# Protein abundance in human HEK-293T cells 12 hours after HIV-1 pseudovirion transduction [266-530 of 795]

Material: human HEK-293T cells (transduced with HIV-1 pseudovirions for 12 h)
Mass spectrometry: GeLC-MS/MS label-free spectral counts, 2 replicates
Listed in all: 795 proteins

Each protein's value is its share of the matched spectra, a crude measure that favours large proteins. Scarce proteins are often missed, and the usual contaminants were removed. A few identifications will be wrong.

266. RAD50 (DNA repair protein RAD50)  0.083%
267. CPSF6 (Cleavage and polyadenylation specificity factor subunit 6)  0.083%
268. SLC25A5 (ADP/ATP translocase 2)  0.082%
269. RPL18 (Large ribosomal subunit protein eL18)  0.082%
270. HDLBP (Vigilin)  0.081%
271. CHD4 (Chromodomain-helicase-DNA-binding protein 4)  0.081%
272. APRT (Adenine phosphoribosyltransferase)  0.081%
273. RPS25 (Small ribosomal subunit protein eS25)  0.081%
274. GPHN (Gephyrin)  0.081%
275. RANGAP1 (Ran GTPase-activating protein 1)  0.079%
276. HSPA4L (Heat shock 70 kDa protein 4L)  0.078%
277. POLDIP3 (Polymerase delta-interacting protein 3)  0.078%
278. SNRNP200 (U5 small nuclear ribonucleoprotein 200 kDa helicase)  0.078%
279. CORO1B (Coronin-1B)  0.078%
280. RPLP1 (Large ribosomal subunit protein P1)  0.078%
281. SF3A1 (Splicing factor 3A subunit 1)  0.077%
282. DDX54 (ATP-dependent RNA helicase DDX54)  0.076%
283. PPP2R1A (Serine/threonine-protein phosphatase 2A 65 kDa regulatory subunit A alpha isoform)  0.076%
284. RPS10 (Small ribosomal subunit protein eS10)  0.076%
285. SARS1 (Serine--tRNA ligase, cytoplasmic)  0.076%
286. PSMC2 (26S proteasome regulatory subunit 7)  0.076%
287. SNU13 (NHP2-like protein 1)  0.075%
288. PSMC3 (26S proteasome regulatory subunit 6A)  0.075%
289. DYNC1I2 (Cytoplasmic dynein 1 intermediate chain 2)  0.075%
290. RPS19 (Small ribosomal subunit protein eS19)  0.075%
291. SART1 (U4/U6.U5 tri-snRNP-associated protein 1)  0.074%
292. PCBP2 (Poly(rC)-binding protein 2)  0.074%
293. PRPF19 (Pre-mRNA-processing factor 19)  0.074%
294. RHOA (Transforming protein RhoA)  0.074%
295. RPS16 (Small ribosomal subunit protein uS9)  0.073%
296. PABPN1 (Polyadenylate-binding protein 2)  0.072%
297. FKBP4 (Peptidyl-prolyl cis-trans isomerase FKBP4)  0.072%
298. TIMM44 (Mitochondrial import inner membrane translocase subunit TIM44)  0.072%
299. SARNP (SAP domain-containing ribonucleoprotein)  0.071%
300. VAT1 (Synaptic vesicle membrane protein VAT-1 homolog)  0.071%
301. PDHA1 (Pyruvate dehydrogenase E1 component subunit alpha, somatic form, mitochondrial)  0.071%
302. AIMP1 (Aminoacyl tRNA synthase complex-interacting multifunctional protein 1)  0.07%
303. ILF2 (Interleukin enhancer-binding factor 2)  0.07%
304. PDHB (Pyruvate dehydrogenase E1 component subunit beta, mitochondrial)  0.07%
305. RCC2 (Protein RCC2)  0.07%
306. NUP35 (Nucleoporin NUP35)  0.07%
307. MYL6 (Myosin light polypeptide 6)  0.07%
308. SFXN1 (Sideroflexin-1)  0.07%
309. DKC1 (H/ACA ribonucleoprotein complex subunit DKC1)  0.069%
310. WARS1 (Tryptophan--tRNA ligase, cytoplasmic)  0.069%
311. PSME3 (Proteasome activator complex subunit 3)  0.069%
312. APEH (Acylamino-acid-releasing enzyme)  0.068%
313. KPNA2 (Importin subunit alpha-1)  0.068%
314. RPS27 (Small ribosomal subunit protein eS27)  0.068%
315. LMNA (Prelamin-A/C)  0.068%
316. NME2 (Nucleoside diphosphate kinase B)  0.067%
317. GARS1 (Glycine--tRNA ligase)  0.067%
318. ZC3H14 (Zinc finger CCCH domain-containing protein 14)  0.067%
319. RBM8A (RNA-binding protein 8A)  0.067%
320. ADRM1 (Proteasomal ubiquitin receptor ADRM1)  0.065%
321. PRMT5 (Protein arginine N-methyltransferase 5)  0.065%
322. TTN (Titin)  0.065%
323. AIP (AH receptor-interacting protein)  0.065%
324. SSBP1 (Single-stranded DNA-binding protein, mitochondrial)  0.065%
325. NUP153 (Nuclear pore complex protein Nup153)  0.065%
326. TRIP6 (Thyroid receptor-interacting protein 6)  0.064%
327. MCM2 (DNA replication licensing factor MCM2)  0.064%
328. SRP14 (Signal recognition particle 14 kDa protein)  0.064%
329. CAND1 (Cullin-associated NEDD8-dissociated protein 1)  0.063%
330. SRSF5 (Serine/arginine-rich splicing factor 5)  0.063%
331. HDGF (Hepatoma-derived growth factor)  0.063%
332. NAP1L4 (Nucleosome assembly protein 1-like 4)  0.063%
333. PAICS (Bifunctional phosphoribosylaminoimidazole carboxylase/phosphoribosylaminoimidazole succinocarboxamide synthetase)  0.063%
334. SRSF9 (Serine/arginine-rich splicing factor 9)  0.063%
335. SNRPD3 (Small nuclear ribonucleoprotein Sm D3)  0.063%
336. SSB (Lupus La protein)  0.063%
337. ANXA5 (Annexin A5)  0.062%
338. FARSA (Phenylalanine--tRNA ligase alpha subunit)  0.062%
339. HUWE1 (E3 ubiquitin-protein ligase HUWE1)  0.062%
340. CALR (Calreticulin)  0.062%
341. FEN1 (Flap endonuclease 1)  0.062%
342. DDX39B (Spliceosome RNA helicase DDX39B)  0.062%
343. SH3GL1 (Endophilin-A2)  0.062%
344. MPST (3-mercaptopyruvate sulfurtransferase)  0.061%
345. CPNE1 (Copine-1)  0.061%
346. PPM1G (Protein phosphatase 1G)  0.061%
347. HARS1 (Histidine--tRNA ligase, cytoplasmic)  0.06%
348. TOP1 (DNA topoisomerase 1)  0.06%
349. DYNC1H1 (Cytoplasmic dynein 1 heavy chain 1)  0.06%
350. HINT1 (Adenosine 5'-monophosphoramidase HINT1)  0.06%
351. RPS26 (Small ribosomal subunit protein eS26)  0.059%
352. CCDC86 (Coiled-coil domain-containing protein 86)  0.059%
353. UBE2M (NEDD8-conjugating enzyme Ubc12)  0.059%
354. YLPM1 (YLP motif-containing protein 1)  0.059%
355. RNF40 (E3 ubiquitin-protein ligase BRE1B)  0.059%
356. ATAD3A (ATPase family AAA domain-containing protein 3A)  0.059%
357. RBBP4 (Histone-binding protein RBBP4)  0.059%
358. DAZAP1 (DAZ-associated protein 1)  0.059%
359. AARS1 (Alanine--tRNA ligase, cytoplasmic)  0.059%
360. DNAJA1 (DnaJ homolog subfamily A member 1)  0.059%
361. DNAJC7 (DnaJ homolog subfamily C member 7)  0.059%
362. ACTR3 (Actin-related protein 3)  0.058%
363. KARS1 (Lysine--tRNA ligase)  0.058%
364. RUVBL1 (RuvB-like 1)  0.058%
365. CHTOP (Chromatin target of PRMT1 protein)  0.057%
366. LRRC59 (Leucine-rich repeat-containing protein 59)  0.057%
367. ACIN1 (Apoptotic chromatin condensation inducer in the nucleus)  0.057%
368. SOD1 (Superoxide dismutase [Cu-Zn])  0.057%
369. PTGES3 (Prostaglandin E synthase 3)  0.057%
370. APEX1 (DNA repair nuclease/redox regulator APEX1)  0.057%
371. RPL31 (Large ribosomal subunit protein eL31)  0.057%
372. ADD1 (Alpha-adducin)  0.057%
373. TMPO (Lamina-associated polypeptide 2, isoform alpha)  0.057%
374. ANP32B (Acidic leucine-rich nuclear phosphoprotein 32 family member B)  0.056%
375. PRPF6 (Pre-mRNA-processing factor 6)  0.056%
376. EXOSC6 (Exosome complex component MTR3)  0.056%
377. RPL21 (Large ribosomal subunit protein eL21)  0.056%
378. RPS29 (Small ribosomal subunit protein uS14)  0.055%
379. YWHAG (14-3-3 protein gamma)  0.055%
380. EIF2S1 (Eukaryotic translation initiation factor 2 subunit 1)  0.054%
381. MAPRE1 (Microtubule-associated protein RP/EB family member 1)  0.054%
382. SEPTIN11 (Septin-11)  0.054%
383. TBCB (Tubulin-folding cofactor B)  0.054%
384. NCAPD2 (Condensin complex subunit 1)  0.054%
385. PSMD1 (26S proteasome non-ATPase regulatory subunit 1)  0.054%
386. PSMD2 (26S proteasome non-ATPase regulatory subunit 2)  0.054%
387. NPM3 (Nucleoplasmin-3)  0.053%
388. BCAS2 (Pre-mRNA-splicing factor SPF27)  0.053%
389. DDX27 (Probable ATP-dependent RNA helicase DDX27)  0.053%
390. RPS18 (Small ribosomal subunit protein uS13)  0.053%
391. RPS21 (Small ribosomal subunit protein eS21)  0.053%
392. ARHGDIA (Rho GDP-dissociation inhibitor 1)  0.053%
393. RBM4 (RNA-binding protein 4)  0.053%
394. MYBBP1A (Myb-binding protein 1A)  0.052%
395. HMGB3 (High mobility group protein B3)  0.052%
396. EBNA1BP2 (Probable rRNA-processing protein EBP2)  0.052%
397. HGS (Hepatocyte growth factor-regulated tyrosine kinase substrate)  0.052%
398. PARK7 (Parkinson disease protein 7)  0.052%
399. RANBP2 (E3 SUMO-protein ligase RanBP2)  0.052%
400. EIF2B4 (Translation initiation factor eIF2B subunit delta)  0.052%
401. SLK (STE20-like serine/threonine-protein kinase)  0.051%
402. DYNC1LI1 (Cytoplasmic dynein 1 light intermediate chain 1)  0.051%
403. RBM3 (RNA-binding protein 3)  0.051%
404. COPS3 (COP9 signalosome complex subunit 3)  0.051%
405. RPS4X (Small ribosomal subunit protein eS4, X isoform)  0.051%
406. NAP1L1 (Nucleosome assembly protein 1-like 1)  0.05%
407. CNPY2 (Protein canopy homolog 2)  0.05%
408. STOML2 (Stomatin-like protein 2, mitochondrial)  0.05%
409. RPL36A (Large ribosomal subunit protein eL42)  0.05%
410. GPI (Glucose-6-phosphate isomerase)  0.049%
411. SNRPA1 (U2 small nuclear ribonucleoprotein A')  0.049%
412. FKBP10 (Peptidyl-prolyl cis-trans isomerase FKBP10)  0.049%
413. PSMA5 (Proteasome subunit alpha type-5)  0.049%
414. COX5A (Cytochrome c oxidase subunit 5A, mitochondrial)  0.049%
415. STRAP (Serine-threonine kinase receptor-associated protein)  0.048%
416. MCM6 (DNA replication licensing factor MCM6)  0.048%
417. RBM39 (RNA-binding protein 39)  0.048%
418. XPO5 (Exportin-5)  0.048%
419. RPN1 (Dolichyl-diphosphooligosaccharide--protein glycosyltransferase subunit 1)  0.048%
420. GCN1 (Stalled ribosome sensor GCN1)  0.048%
421. UQCRC1 (Cytochrome b-c1 complex subunit 1, mitochondrial)  0.048%
422. HNRNPUL2 (Heterogeneous nuclear ribonucleoprotein U-like protein 2)  0.047%
423. SPTBN1 (Spectrin beta chain, non-erythrocytic 1)  0.046%
424. GNL3 (Guanine nucleotide-binding protein-like 3)  0.046%
425. CANX (Calnexin)  0.046%
426. EMD (Emerin)  0.046%
427. RPL23A (Large ribosomal subunit protein uL23)  0.046%
428. MDH1 (Malate dehydrogenase, cytoplasmic)  0.045%
429. PUF60 (Poly(U)-binding-splicing factor PUF60)  0.045%
430. DSG2 (Desmoglein-2)  0.045%
431. SET (Protein SET)  0.045%
432. SEPTIN2 (Septin-2)  0.045%
433. GIGYF2 (GRB10-interacting GYF protein 2)  0.045%
434. PSMD4 (26S proteasome non-ATPase regulatory subunit 4)  0.045%
435. ALDH18A1 (Delta-1-pyrroline-5-carboxylate synthase)  0.045%
436. SUB1 (Activated RNA polymerase II transcriptional coactivator p15)  0.045%
437. SMC4 (Structural maintenance of chromosomes protein 4)  0.045%
438. CPSF7 (Cleavage and polyadenylation specificity factor subunit 7)  0.044%
439. ACO2 (Aconitate hydratase, mitochondrial)  0.044%
440. HPRT1 (Hypoxanthine-guanine phosphoribosyltransferase)  0.044%
441. UTP18 (U3 small nucleolar RNA-associated protein 18 homolog)  0.044%
442. COPG1 (Coatomer subunit gamma-1)  0.044%
443. GOT1 (Aspartate aminotransferase, cytoplasmic)  0.044%
444. SRRT (Serrate RNA effector molecule homolog)  0.044%
445. MSN (Moesin)  0.043%
446. TBCA (Tubulin-specific chaperone A)  0.043%
447. SRSF7 (Serine/arginine-rich splicing factor 7)  0.043%
448. GART (Trifunctional purine biosynthetic protein adenosine-3)  0.043%
449. PDLIM1 (PDZ and LIM domain protein 1)  0.043%
450. DDX56 (Probable ATP-dependent RNA helicase DDX56)  0.043%
451. TARS1 (Threonine--tRNA ligase 1, cytoplasmic)  0.043%
452. CENPV (Centromere protein V)  0.043%
453. TFRC (Transferrin receptor protein 1)  0.043%
454. FOXK1 (Forkhead box protein K1)  0.043%
455. YARS1 (Tyrosine--tRNA ligase, cytoplasmic)  0.043%
456. CYCS (Cytochrome c)  0.042%
457. ALDOC (Fructose-bisphosphate aldolase C)  0.042%
458. MCM7 (DNA replication licensing factor MCM7)  0.042%
459. UBA2 (SUMO-activating enzyme subunit 2)  0.042%
460. NCAPH (Condensin complex subunit 2)  0.041%
461. RPL34 (Large ribosomal subunit protein eL34)  0.041%
462. PRDX5 (Peroxiredoxin-5, mitochondrial)  0.041%
463. PEBP1 (Phosphatidylethanolamine-binding protein 1)  0.041%
464. RRS1 (Ribosome biogenesis regulatory protein homolog)  0.041%
465. CROCC (Rootletin)  0.041%
466. CBX3 (Chromobox protein homolog 3)  0.041%
467. ZFR (Zinc finger RNA-binding protein)  0.041%
468. TCOF1 (Treacle protein)  0.041%
469. GDI1 (Rab GDP dissociation inhibitor alpha)  0.04%
470. UCHL1 (Ubiquitin carboxyl-terminal hydrolase isozyme L1)  0.04%
471. HSPA4 (Heat shock 70 kDa protein 4)  0.04%
472. BYSL (Bystin)  0.04%
473. KRI1 (Protein KRI1 homolog)  0.04%
474. SGTA (Small glutamine-rich tetratricopeptide repeat-containing protein alpha)  0.04%
475. ELAVL1 (ELAV-like protein 1)  0.04%
476. PDE12 (2',5'-phosphodiesterase 12)  0.04%
477. CLIC1 (Chloride intracellular channel protein 1)  0.04%
478. RPRD1B (Regulation of nuclear pre-mRNA domain-containing protein 1B)  0.039%
479. RSL1D1 (Ribosomal L1 domain-containing protein 1)  0.039%
480. STAU1 (Double-stranded RNA-binding protein Staufen homolog 1)  0.039%
481. MRPS18B (Small ribosomal subunit protein mS40)  0.039%, found in 1 of 2
482. EIF5B (Eukaryotic translation initiation factor 5B)  0.038%
483. KRT18 (Keratin, type I cytoskeletal 18)  0.038%
484. ATP6V1E1 (V-type proton ATPase subunit E 1)  0.038%
485. NUDT21 (Cleavage and polyadenylation specificity factor subunit 5)  0.038%
486. NXF1 (Nuclear RNA export factor 1)  0.038%
487. ADAR (Double-stranded RNA-specific adenosine deaminase)  0.038%
488. GDI2 (Rab GDP dissociation inhibitor beta)  0.038%
489. TOMM34 (Mitochondrial import receptor subunit TOM34)  0.038%
490. RPRD1A (Regulation of nuclear pre-mRNA domain-containing protein 1A)  0.038%
491. CTNND1 (Catenin delta-1)  0.038%
492. HTATSF1 (17S U2 SnRNP complex component HTATSF1)  0.038%
493. PSMC1 (26S proteasome regulatory subunit 4)  0.038%
494. TUFM (Elongation factor Tu, mitochondrial)  0.038%
495. SCAMP3 (Secretory carrier-associated membrane protein 3)  0.038%
496. NSFL1C (NSFL1 cofactor p47)  0.037%
497. SUGT1 (Protein SGT1 homolog)  0.037%
498. BAX (Apoptosis regulator BAX)  0.037%
499. SEC22B (Vesicle-trafficking protein SEC22b)  0.037%
500. SEC31A (Protein transport protein Sec31A)  0.037%
501. ATXN2L (Ataxin-2-like protein)  0.037%
502. DBNL (Drebrin-like protein)  0.037%
503. POLR1A (DNA-directed RNA polymerase I subunit RPA1)  0.037%
504. RPS9 (Small ribosomal subunit protein uS4)  0.037%
505. LAP3 (Cytosol aminopeptidase)  0.037%
506. SEPTIN6 (Septin-6)  0.037%
507. GSTP1 (Glutathione S-transferase P)  0.036%
508. RNH1 (Ribonuclease inhibitor)  0.036%
509. DPYSL2 (Dihydropyrimidinase-related protein 2)  0.035%
510. NUP214 (Nuclear pore complex protein Nup214)  0.035%
511. NPEPPS (Puromycin-sensitive aminopeptidase)  0.035%
512. EIF3H (Eukaryotic translation initiation factor 3 subunit H)  0.035%
513. RPL15 (Large ribosomal subunit protein eL15)  0.035%
514. OTUD6B (Deubiquitinase OTUD6B)  0.034%
515. DDX46 (Probable ATP-dependent RNA helicase DDX46)  0.034%
516. FH (Fumarate hydratase, mitochondrial)  0.034%
517. TTC1 (Tetratricopeptide repeat protein 1)  0.034%
518. FABP5 (Fatty acid-binding protein 5)  0.034%
519. PNPT1 (Polyribonucleotide nucleotidyltransferase 1, mitochondrial)  0.034%
520. PRCC (Proline-rich protein PRCC)  0.034%
521. TRAP1 (Heat shock protein 75 kDa, mitochondrial)  0.034%
522. USP5 (Ubiquitin carboxyl-terminal hydrolase 5)  0.034%
523. LTA4H (Leukotriene A-4 hydrolase)  0.034%
524. XRN2 (5'-3' exoribonuclease 2)  0.034%
525. RPS3 (Small ribosomal subunit protein uS3)  0.034%
526. SAFB2 (Scaffold attachment factor B2)  0.033%
527. CTTN (Src substrate cortactin)  0.033%
528. SUPT6H (Transcription elongation factor SPT6)  0.033%
529. TARDBP (TAR DNA-binding protein 43)  0.032%
530. SSRP1 (FACT complex subunit SSRP1)  0.032%